Protein content of normal human ovary collected at autopsy (1 to 377 of 2267)

Histologically normal ovary taken at autopsy was pooled, digested with trypsin and profiled by label-free LC-MS/MS. Much of the ovary, particularly in older adults, is a cell-rich connective tissue stroma with blood vessels and nerves surrounding any remaining follicles.

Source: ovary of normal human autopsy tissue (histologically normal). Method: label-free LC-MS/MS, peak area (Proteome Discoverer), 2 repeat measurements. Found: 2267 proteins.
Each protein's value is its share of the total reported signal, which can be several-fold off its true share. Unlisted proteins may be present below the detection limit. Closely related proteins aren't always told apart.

1. ALB (Albumin)  9.5%
2. HBB (Hemoglobin subunit beta)  3.5%
3. IGHG1 (Immunoglobulin heavy constant gamma 1)  2.6%
4. TF (Serotransferrin)  2.5%
5. HBD (Hemoglobin subunit delta)  2.1%
6. HBA1 (Hemoglobin subunit alpha)  1.8%
7. IGKC (Immunoglobulin kappa constant)  1.7%
8. H4C1 (Histone H4)  1.7%
9. ACTB (Actin, cytoplasmic 1)  1.4%
10. APOA1 (Apolipoprotein A-I)  1.4%
11. VIM (Vimentin)  1.3%
12. SERPINA1 (Alpha-1-antitrypsin)  1.3%
13. ACTA1 (Actin, alpha skeletal muscle)  1.2%
14. POTEF (POTE ankyrin domain family member F)  1.2%
15. H2AC6 (Histone H2A type 1-C)  1.2%
16. H2AC20 (Histone H2A type 2-C)  1.2%
17. IGHG3 (Immunoglobulin heavy constant gamma 3)  1.2%
18. IGHA1 (Immunoglobulin heavy constant alpha 1)  1.1%
19. ACTA2 (Actin, aortic smooth muscle)  1.1%
20. H2BC26 (Histone H2B type 3-B)  1.1%
21. H2BC12 (Histone H2B type 1-K)  1.1%
22. IGHG4 (Immunoglobulin heavy constant gamma 4)  1%
23. H2BC1 (Histone H2B type 1-A)  0.99%
24. IGHG2 (Immunoglobulin heavy constant gamma 2)  0.91%
25. H2AZ1 (Histone H2A.Z)  0.81%
26. POTEJ (POTE ankyrin domain family member J)  0.8%
27. POTEI (POTE ankyrin domain family member I)  0.8%
28. HPX (Hemopexin)  0.78%
29. IGLC2 (Immunoglobulin lambda constant 2)  0.74%
30. H1-1 (Histone H1.1)  0.72%
31. IGLL5 (Immunoglobulin lambda-like polypeptide 5)  0.68%
32. IGHA2 (Immunoglobulin heavy constant alpha 2)  0.68%
33. H2AC21 (Histone H2A type 2-B)  0.67%
34. ACTBL2 (Beta-actin-like protein 2)  0.67%
35. ORM1 (Alpha-1-acid glycoprotein 1)  0.67%
36. H2AX (Histone H2AX)  0.65%
37. H3C15 (Histone H3.2)  0.62%
38. APCS (Serum amyloid P-component)  0.59%
39. H1-4 (Histone H1.4)  0.47%
40. H1-3 (Histone H1.3)  0.47%
41. IGLC7 (Immunoglobulin lambda constant 7)  0.44%
42. HP (Haptoglobin)  0.4%
43. DCN (Decorin)  0.38%
44. DES (Desmin)  0.36%
45. LUM (Lumican)  0.36%
46. ORM2 (Alpha-1-acid glycoprotein 2)  0.35%
47. KRT7 (Keratin, type II cytoskeletal 7)  0.34%
48. H3-3A (Histone H3.3)  0.32%
49. COL6A1 (Collagen alpha-1(VI) chain)  0.28%
50. PRELP (Prolargin)  0.27%
51. FGB (Fibrinogen beta chain)  0.27%
52. COL6A3 (Collagen alpha-3(VI) chain)  0.26%
53. GAPDH (Glyceraldehyde-3-phosphate dehydrogenase)  0.26%
54. COL6A2 (Collagen alpha-2(VI) chain)  0.25%
55. ENO1 (Alpha-enolase)  0.25%
56. GFAP (Glial fibrillary acidic protein)  0.24%
57. VTN (Vitronectin)  0.24%
58. FGG (Fibrinogen gamma chain)  0.24%
59. PEBP1 (Phosphatidylethanolamine-binding protein 1)  0.23%
60. TPI1 (Triosephosphate isomerase)  0.22%
61. C3 (Complement C3)  0.21%
62. HSPA1B (Heat shock 70 kDa protein 1B)  0.21%
63. SERPINA3 (Alpha-1-antichymotrypsin)  0.21%
64. KRT85 (Keratin, type II cuticular Hb5)  0.2%
65. KRT5 (Keratin, type II cytoskeletal 5)  0.2%, seen in 1 of 2
66. KRT6B (Keratin, type II cytoskeletal 6B)  0.2%, seen in 1 of 2
67. KRT6A (Keratin, type II cytoskeletal 6A)  0.2%, seen in 1 of 2
68. KRT79 (Keratin, type II cytoskeletal 79)  0.2%, seen in 1 of 2
69. TUBB (Tubulin beta chain)  0.2%
70. PPIA (Peptidyl-prolyl cis-trans isomerase A)  0.2%
71. HSPA6 (Heat shock 70 kDa protein 6)  0.2%
72. ANXA5 (Annexin A5)  0.2%
73. TUBA4A (Tubulin alpha-4A chain)  0.2%
74. H2BC19P (Putative histone H2B type 2-D)  0.19%
75. AHSG (Alpha-2-HS-glycoprotein)  0.19%
76. APOH (Beta-2-glycoprotein 1)  0.19%
77. TUBB4A (Tubulin beta-4A chain)  0.19%
78. TUBB4B (Tubulin beta-4B chain)  0.19%
79. CLU (Clusterin)  0.19%
80. YWHAE (14-3-3 protein epsilon)  0.19%
81. CP (Ceruloplasmin)  0.19%
82. TAGLN (Transgelin)  0.18%
83. HPR (Haptoglobin-related protein)  0.18%
84. TUBB2A (Tubulin beta-2A chain)  0.18%
85. TUBB2B (Tubulin beta-2B chain)  0.18%
86. KRT8 (Keratin, type II cytoskeletal 8)  0.18%
87. TRAP1 (Heat shock protein 75 kDa, mitochondrial)  0.18%
88. TUBA1C (Tubulin alpha-1C chain)  0.17%
89. TUBA3D (Tubulin alpha-3D chain)  0.17%
90. LMNA (Prelamin-A/C)  0.17%
91. FGA (Fibrinogen alpha chain)  0.17%
92. TPM2 (Tropomyosin beta chain)  0.17%
93. TPM4 (Tropomyosin alpha-4 chain)  0.17%
94. HSPA1L (Heat shock 70 kDa protein 1-like)  0.17%
95. TPM1 (Tropomyosin alpha-1 chain)  0.16%
96. TUBA8 (Tubulin alpha-8 chain)  0.16%
97. NEFL (Neurofilament light polypeptide)  0.16%
98. NEFM (Neurofilament medium polypeptide)  0.16%
99. NEFH (Neurofilament heavy polypeptide)  0.16%
100. INA (Alpha-internexin)  0.16%
101. LDHC (L-lactate dehydrogenase C chain)  0.16%
102. MIF (Macrophage migration inhibitory factor)  0.16%, seen in 1 of 2
103. H1-0 (Histone H1.0)  0.16%
104. SFN (14-3-3 protein sigma)  0.15%
105. SOD1 (Superoxide dismutase [Cu-Zn])  0.15%
106. GC (Vitamin D-binding protein)  0.15%
107. S100A6 (Protein S100-A6)  0.15%
108. TPM3 (Tropomyosin alpha-3 chain)  0.14%
109. ANXA2 (Annexin A2)  0.14%
110. YWHAZ (14-3-3 protein zeta/delta)  0.14%
111. HSPA8 (Heat shock cognate 71 kDa protein)  0.14%
112. C4A (Complement C4-A)  0.14%
113. C4B (Complement C4-B)  0.14%
114. YWHAQ (14-3-3 protein theta)  0.14%
115. HSPA2 (Heat shock-related 70 kDa protein 2)  0.14%
116. TUBB3 (Tubulin beta-3 chain)  0.13%
117. PRDX1 (Peroxiredoxin-1)  0.13%
118. GSTP1 (Glutathione S-transferase P)  0.13%
119. IGKV2D-30 (Immunoglobulin kappa variable 2D-30)  0.13%
120. IGKV2-28 (Immunoglobulin kappa variable 2-28)  0.13%
121. YWHAB (14-3-3 protein beta/alpha)  0.13%
122. YWHAG (14-3-3 protein gamma)  0.13%
123. ALDH1A1 (Aldehyde dehydrogenase 1A1)  0.13%
124. IGHV1-3 (Immunoglobulin heavy variable 1-3)  0.13%
125. PRDX2 (Peroxiredoxin-2)  0.13%
126. YWHAH (14-3-3 protein eta)  0.13%
127. COL14A1 (Collagen alpha-1(XIV) chain)  0.12%
128. IGKV3D-20 (Immunoglobulin kappa variable 3D-20)  0.12%
129. BGN (Biglycan)  0.12%
130. ENO3 (Beta-enolase)  0.12%
131. HSP90AA1 (Heat shock protein HSP 90-alpha)  0.12%
132. IGHV3-74 (Immunoglobulin heavy variable 3-74)  0.12%
133. APOA2 (Apolipoprotein A-II)  0.12%
134. FLNA (Filamin-A)  0.12%
135. HSP90AB1 (Heat shock protein HSP 90-beta)  0.11%
136. A2M (Alpha-2-macroglobulin)  0.11%
137. APOE (Apolipoprotein E)  0.11%
138. PGK1 (Phosphoglycerate kinase 1)  0.11%
139. ALDOA (Fructose-bisphosphate aldolase A)  0.1%
140. TUBB6 (Tubulin beta-6 chain)  0.1%
141. LDHB (L-lactate dehydrogenase B chain)  0.1%
142. LGALS1 (Galectin-1)  0.1%
143. A1BG (Alpha-1B-glycoprotein)  0.1%
144. FBN1 (Fibrillin-1)  0.1%
145. PKM (Pyruvate kinase PKM)  0.099%
146. COL12A1 (Collagen alpha-1(XII) chain)  0.094%
147. IGKV3-20 (Immunoglobulin kappa variable 3-20)  0.091%
148. CFB (Complement factor B)  0.091%
149. RAB43 (Ras-related protein Rab-43)  0.089%
150. RAB4B (Ras-related protein Rab-4B)  0.089%
151. RAB37 (Ras-related protein Rab-37)  0.089%
152. RAB33B (Ras-related protein Rab-33B)  0.089%
153. RAB30 (Ras-related protein Rab-30)  0.089%
154. RAB4A (Ras-related protein Rab-4A)  0.089%
155. RAB12 (Ras-related protein Rab-12)  0.089%
156. RAB39B (Ras-related protein Rab-39B)  0.089%
157. RBP1 (Retinol-binding protein 1)  0.088%
158. SERPING1 (Plasma protease C1 inhibitor)  0.085%
159. LDHA (L-lactate dehydrogenase A chain)  0.083%
160. HSPA5 (Endoplasmic reticulum chaperone BiP)  0.082%
161. GSN (Gelsolin)  0.082%
162. IGHV3-7 (Immunoglobulin heavy variable 3-7)  0.08%
163. PGAM1 (Phosphoglycerate mutase 1)  0.08%
164. GSTM3 (Glutathione S-transferase Mu 3)  0.079%
165. PRDX6 (Peroxiredoxin-6)  0.078%
166. GNB4 (Guanine nucleotide-binding protein subunit beta-4)  0.077%
167. RAB15 (Ras-related protein Rab-15)  0.077%
168. IGHV3-30 (Immunoglobulin heavy variable 3-30)  0.075%
169. IGHM (Immunoglobulin heavy constant mu)  0.075%
170. COL1A2 (Collagen alpha-2(I) chain)  0.075%
171. ACTN4 (Alpha-actinin-4)  0.074%
172. ACTN1 (Alpha-actinin-1)  0.074%
173. C9 (Complement component C9)  0.074%
174. PFN1 (Profilin-1)  0.071%
175. HSPB1 (Heat shock protein beta-1)  0.071%
176. ENO2 (Gamma-enolase)  0.071%
177. PKLR (Pyruvate kinase PKLR)  0.07%
178. HMGB1 (High mobility group protein B1)  0.069%
179. CSRP1 (Cysteine and glycine-rich protein 1)  0.069%
180. MYL6 (Myosin light polypeptide 6)  0.068%
181. RAB3A (Ras-related protein Rab-3A)  0.068%
182. RAB3C (Ras-related protein Rab-3C)  0.068%
183. RAB3B (Ras-related protein Rab-3B)  0.068%
184. CALM2 (Calmodulin-2)  0.067%
185. PZP (Pregnancy zone protein)  0.067%
186. RAB6B (Ras-related protein Rab-6B)  0.067%
187. RAB6A (Ras-related protein Rab-6A)  0.067%
188. SNX4 (Sorting nexin-4)  0.066%, seen in 1 of 2
189. EEF1A1 (Elongation factor 1-alpha 1)  0.066%
190. RAB35 (Ras-related protein Rab-35)  0.065%
191. AHNAK (Neuroblast differentiation-associated protein AHNAK)  0.063%
192. TXN (Thioredoxin)  0.062%
193. HNRNPA2B1 (Heterogeneous nuclear ribonucleoproteins A2/B1)  0.062%
194. ADH5 (Alcohol dehydrogenase class-3)  0.062%
195. RAN (GTP-binding nuclear protein Ran)  0.062%
196. XPNPEP3 (Xaa-Pro aminopeptidase 3)  0.061%
197. MYH11 (Myosin-11)  0.061%
198. KNG1 (Kininogen-1)  0.06%
199. RAB1B (Ras-related protein Rab-1B)  0.058%
200. RAB1A (Ras-related protein Rab-1A)  0.058%
201. AMBP (Protein AMBP)  0.058%
202. RAB10 (Ras-related protein Rab-10)  0.057%
203. H1-10 (Histone H1.10)  0.056%
204. GSTA1 (Glutathione S-transferase A1)  0.055%
205. EMILIN1 (EMILIN-1)  0.055%
206. COL1A1 (Collagen alpha-1(I) chain)  0.055%
207. VAT1 (Synaptic vesicle membrane protein VAT-1 homolog)  0.055%
208. CKB (Creatine kinase B-type)  0.054%
209. CFH (Complement factor H)  0.054%
210. HNRNPC (Heterogeneous nuclear ribonucleoproteins C1/C2)  0.054%
211. GNB1 (Guanine nucleotide-binding protein G(I)/G(S)/G(T) subunit beta-1)  0.053%
212. PDIA3 (Protein disulfide-isomerase A3)  0.053%
213. PGAM2 (Phosphoglycerate mutase 2)  0.053%
214. RPS27A (Ubiquitin-ribosomal protein eS31 fusion protein)  0.053%
215. RAB8B (Ras-related protein Rab-8B)  0.052%
216. HSP90B1 (Endoplasmin)  0.052%
217. EPHX1 (Epoxide hydrolase 1)  0.052%
218. MYH9 (Myosin-9)  0.051%
219. APOA4 (Apolipoprotein A-IV)  0.051%
220. RAB8A (Ras-related protein Rab-8A)  0.051%
221. ST13 (Hsc70-interacting protein)  0.051%
222. GNB2 (Guanine nucleotide-binding protein G(I)/G(S)/G(T) subunit beta-2)  0.05%
223. CFL1 (Cofilin-1)  0.05%
224. PSAP (Prosaposin)  0.05%
225. F2 (Prothrombin)  0.049%
226. RAB13 (Ras-related protein Rab-13)  0.049%
227. ADH1A (Alcohol dehydrogenase 1A)  0.048%
228. IGKV3-15 (Immunoglobulin kappa variable 3-15)  0.048%, seen in 1 of 2
229. ANXA6 (Annexin A6)  0.048%
230. LMNB2 (Lamin-B2)  0.048%
231. RNH1 (Ribonuclease inhibitor)  0.048%
232. GSTM2 (Glutathione S-transferase Mu 2)  0.048%
233. PRDX5 (Peroxiredoxin-5, mitochondrial)  0.048%
234. SERPINC1 (Antithrombin-III)  0.047%
235. C7 (Complement component C7)  0.047%
236. AGT (Angiotensinogen)  0.047%
237. PLG (Plasminogen)  0.047%
238. MYL6B (Myosin light chain 6B)  0.047%
239. EHD2 (EH domain-containing protein 2)  0.047%
240. PGK2 (Phosphoglycerate kinase 2)  0.046%
241. GPI (Glucose-6-phosphate isomerase)  0.046%
242. CAV1 (Caveolin-1)  0.045%
243. MYH14 (Myosin-14)  0.045%
244. HSPB6 (Heat shock protein beta-6)  0.044%
245. PARK7 (Parkinson disease protein 7)  0.044%
246. ITIH2 (Inter-alpha-trypsin inhibitor heavy chain H2)  0.044%
247. CANX (Calnexin)  0.044%
248. HNRNPD (Heterogeneous nuclear ribonucleoprotein D0)  0.044%
249. IGKV3D-11 (Immunoglobulin kappa variable 3D-11)  0.043%
250. ATP5F1A (ATP synthase F(1) complex subunit alpha, mitochondrial)  0.042%
251. KRT77 (Keratin, type II cytoskeletal 1b)  0.042%, seen in 1 of 2
252. CAVIN1 (Caveolae-associated protein 1)  0.042%
253. MFAP2 (Microfibrillar-associated protein 2)  0.042%
254. MDH2 (Malate dehydrogenase, mitochondrial)  0.042%
255. EEF2 (Elongation factor 2)  0.041%
256. CD59 (CD59 glycoprotein)  0.041%
257. MYH10 (Myosin-10)  0.041%
258. EEF1A2 (Elongation factor 1-alpha 2)  0.041%
259. HSP90AB4P (Putative heat shock protein HSP 90-beta 4)  0.041%
260. MYL9 (Myosin regulatory light polypeptide 9)  0.04%
261. OLFML1 (Olfactomedin-like protein 1)  0.04%
262. RAB3D (Ras-related protein Rab-3D)  0.039%
263. TIMP3 (Metalloproteinase inhibitor 3)  0.039%
264. IGHV1-2 (Immunoglobulin heavy variable 1-2)  0.039%
265. VCL (Vinculin)  0.039%
266. OLFML3 (Olfactomedin-like protein 3)  0.038%
267. HP1BP3 (Heterochromatin protein 1-binding protein 3)  0.038%
268. GSTM5 (Glutathione S-transferase Mu 5)  0.038%
269. TALDO1 (Transaldolase)  0.038%
270. CRMP1 (Dihydropyrimidinase-related protein 1)  0.038%
271. ITIH4 (Inter-alpha-trypsin inhibitor heavy chain H4)  0.037%
272. IDH1 (Isocitrate dehydrogenase [NADP] cytoplasmic)  0.037%
273. RACK1 (Small ribosomal subunit protein RACK1)  0.037%
274. SPTAN1 (Spectrin alpha chain, non-erythrocytic 1)  0.037%
275. HSP90AB3P (Putative heat shock protein HSP 90-beta-3)  0.036%
276. HNRNPAB (Heterogeneous nuclear ribonucleoprotein A/B)  0.036%
277. TUBB8 (Tubulin beta-8 chain)  0.036%
278. HSP90AA5P (Putative heat shock protein HSP 90-alpha A5)  0.036%
279. RPL22 (Large ribosomal subunit protein eL22)  0.035%
280. CALR (Calreticulin)  0.034%
281. SELENBP1 (Methanethiol oxidase)  0.034%
282. HNRNPK (Heterogeneous nuclear ribonucleoprotein K)  0.034%
283. SERPINF1 (Pigment epithelium-derived factor)  0.034%
284. AKR7A2 (Aflatoxin B1 aldehyde reductase member 2)  0.034%
285. DPYSL3 (Dihydropyrimidinase-related protein 3)  0.033%
286. FLNB (Filamin-B)  0.033%
287. RAB14 (Ras-related protein Rab-14)  0.033%
288. CBR1 (Carbonyl reductase [NADPH] 1)  0.033%
289. RPLP0 (Large ribosomal subunit protein uL10)  0.033%
290. HNRNPDL (Heterogeneous nuclear ribonucleoprotein D-like)  0.033%
291. RPL27A (Large ribosomal subunit protein uL15)  0.032%
292. VCP (Transitional endoplasmic reticulum ATPase)  0.032%
293. ACTN2 (Alpha-actinin-2)  0.032%
294. CD81 (CD81 antigen)  0.032%
295. TUBAL3 (Tubulin alpha chain-like 3)  0.032%
296. UCHL1 (Ubiquitin carboxyl-terminal hydrolase isozyme L1)  0.032%
297. UBA1 (Ubiquitin-like modifier-activating enzyme 1)  0.032%
298. CFL2 (Cofilin-2)  0.032%
299. HNRNPA3 (Heterogeneous nuclear ribonucleoprotein A3)  0.032%
300. AK1 (Adenylate kinase isoenzyme 1)  0.032%
301. ASPN (Asporin)  0.032%
302. NCL (Nucleolin)  0.031%
303. SERPIND1 (Heparin cofactor 2)  0.031%
304. ALDH2 (Aldehyde dehydrogenase, mitochondrial)  0.031%
305. HNRNPU (Heterogeneous nuclear ribonucleoprotein U)  0.03%
306. RPS8 (Small ribosomal subunit protein eS8)  0.03%
307. IGLV1-47 (Immunoglobulin lambda variable 1-47)  0.03%
308. FBN2 (Fibrillin-2)  0.03%
309. AFM (Afamin)  0.03%
310. XRCC6 (X-ray repair cross-complementing protein 6)  0.03%
311. IGHV1-18 (Immunoglobulin heavy variable 1-18)  0.03%
312. PTMS (Parathymosin)  0.029%, seen in 1 of 2
313. ADIRF (Adipogenesis regulatory factor)  0.029%
314. CTSD (Cathepsin D)  0.029%
315. APOC3 (Apolipoprotein C-III)  0.029%
316. RPSA (Small ribosomal subunit protein uS2)  0.028%
317. HSPD1 (60 kDa heat shock protein, mitochondrial)  0.028%
318. PCBP1 (Poly(rC)-binding protein 1)  0.028%
319. CALD1 (Caldesmon)  0.028%
320. CA1 (Carbonic anhydrase 1)  0.028%
321. DEFA3 (Neutrophil defensin 3)  0.028%
322. LBP (Lipopolysaccharide-binding protein)  0.027%
323. RAB5A (Ras-related protein Rab-5A)  0.027%
324. GSTM1 (Glutathione S-transferase Mu 1)  0.027%
325. RHOA (Transforming protein RhoA)  0.027%
326. PCBP2 (Poly(rC)-binding protein 2)  0.027%
327. PCBP3 (Poly(rC)-binding protein 3)  0.027%
328. FLNC (Filamin-C)  0.027%
329. RPS2 (Small ribosomal subunit protein uS5)  0.026%
330. TLN1 (Talin-1)  0.026%
331. ALDH7A1 (Alpha-aminoadipic semialdehyde dehydrogenase)  0.026%
332. RPL4 (Large ribosomal subunit protein uL4)  0.026%
333. CLIC1 (Chloride intracellular channel protein 1)  0.025%
334. GLO1 (Lactoylglutathione lyase)  0.025%
335. MACROH2A1 (Core histone macro-H2A.1)  0.025%
336. FKBP1A (Peptidyl-prolyl cis-trans isomerase FKBP1A)  0.025%
337. ACTN3 (Alpha-actinin-3)  0.025%
338. ITIH1 (Inter-alpha-trypsin inhibitor heavy chain H1)  0.025%
339. RAP1B (Ras-related protein Rap-1b)  0.025%
340. RAP1A (Ras-related protein Rap-1A)  0.025%
341. ESD (S-formylglutathione hydrolase)  0.025%
342. RPS3 (Small ribosomal subunit protein uS3)  0.025%
343. ARHGDIA (Rho GDP-dissociation inhibitor 1)  0.025%
344. HMGB2 (High mobility group protein B2)  0.025%
345. CLTC (Clathrin heavy chain 1)  0.025%
346. IGKV1-5 (Immunoglobulin kappa variable 1-5)  0.025%
347. RHOC (Rho-related GTP-binding protein RhoC)  0.024%
348. SPTBN1 (Spectrin beta chain, non-erythrocytic 1)  0.024%
349. SEPTIN2 (Septin-2)  0.024%
350. ANXA1 (Annexin A1)  0.024%
351. IGHV4-59 (Immunoglobulin heavy variable 4-59)  0.024%
352. IGLV3-21 (Immunoglobulin lambda variable 3-21)  0.024%
353. CYB5R2 (NADH-cytochrome b5 reductase 2)  0.024%
354. GDI1 (Rab GDP dissociation inhibitor alpha)  0.024%
355. PRKACA (cAMP-dependent protein kinase catalytic subunit alpha)  0.024%
356. GSTM4 (Glutathione S-transferase Mu 4)  0.024%
357. RPS12 (Small ribosomal subunit protein eS12)  0.024%
358. CYB5R3 (NADH-cytochrome b5 reductase 3)  0.024%
359. DSTN (Destrin)  0.024%
360. OGN (Mimecan)  0.023%
361. CAP1 (Adenylyl cyclase-associated protein 1)  0.023%
362. PRKAR2B (cAMP-dependent protein kinase type II-beta regulatory subunit)  0.023%
363. IGHV3-43 (Immunoglobulin heavy variable 3-43)  0.023%
364. IGKV2-24 (Immunoglobulin kappa variable 2-24)  0.023%
365. TAGLN2 (Transgelin-2)  0.023%
366. RPL14 (Large ribosomal subunit protein eL14)  0.023%
367. RPL30 (Large ribosomal subunit protein eL30)  0.023%
368. RPL18 (Large ribosomal subunit protein eL18)  0.023%
369. SAA1 (Serum amyloid A-1 protein)  0.023%
370. LMNB1 (Lamin-B1)  0.023%
371. MAOB (Amine oxidase [flavin-containing] B)  0.023%
372. HNRNPM (Heterogeneous nuclear ribonucleoprotein M)  0.023%
373. RAC3 (Ras-related C3 botulinum toxin substrate 3)  0.022%
374. RAC1 (Ras-related C3 botulinum toxin substrate 1)  0.022%
375. RAC2 (Ras-related C3 botulinum toxin substrate 2)  0.022%
376. RPS3A (Small ribosomal subunit protein eS1)  0.022%
377. RPL31 (Large ribosomal subunit protein eL31)  0.022%

Plasma proteins and immunoglobulins dominate the top, with stromal extracellular matrix proteoglycans decorin and lumican and the intermediate filament vimentin. The two replicates are repeat runs of one pooled sample, not separate individuals.